Procollagen-lysine 5-dioxygenase (PLOD2) in Gallus gallus

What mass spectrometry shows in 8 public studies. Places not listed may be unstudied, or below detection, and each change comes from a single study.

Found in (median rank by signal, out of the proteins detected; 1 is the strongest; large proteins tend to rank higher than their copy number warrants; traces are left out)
- embryonic fibroblasts [rank 160 of 2300 (1 study)]
- chondrogenic micromass culture [rank 1000 of 5900 (1 study)]
- blood plasma [rank 410 of 660 (1 study)]
- skeletal muscle [rank 650 of 1000 (1 study)]
- midbrain [rank 2200 of 5800 (1 study)]
- bursa of Fabricius (Gallus gallus with Reticuloendotheliosis virus) [rank 2800 of 5600 (1 study)]
- liver [rank 3300 of 5300 (1 study)]

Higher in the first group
- chondrogenic micromass cultures from chicken embryonic limb bud chondroprogenitor cells | day 15 vs day 1 of chondrogenic culture | 11× (n=3)
- chondrogenic micromass cultures from chicken embryonic limb bud chondroprogenitor cells | day 6 vs day 1 of chondrogenic culture | 4.3× (n=3)

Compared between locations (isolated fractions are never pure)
- Gallus gallus embryo cells | migrasomes (collagen) vs cell body | 2.3× higher (n=3)
- Gallus gallus embryo cells | migrasomes (trypsin) vs cell body | 2.3× higher (n=2)